## SLC6A17 (Transporter) in Macaca mulatta

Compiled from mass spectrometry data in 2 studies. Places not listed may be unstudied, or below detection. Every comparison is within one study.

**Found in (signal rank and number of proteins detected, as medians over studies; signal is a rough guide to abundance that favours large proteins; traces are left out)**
frontal pole  no. 780 of 6000 (1 study)
superior temporal gyrus  no. 860 of 6000 (1 study)
supramarginal gyrus  no. 930 of 6200 (1 study)
hippocampus  no. 940 of 5800 (1 study)
entorhinal cortex  no. 820 of 1300 (1 study)
hypothalamus  no. 1800 of 6100 (1 study)
pituitary gland  no. 3400 of 7200 (1 study)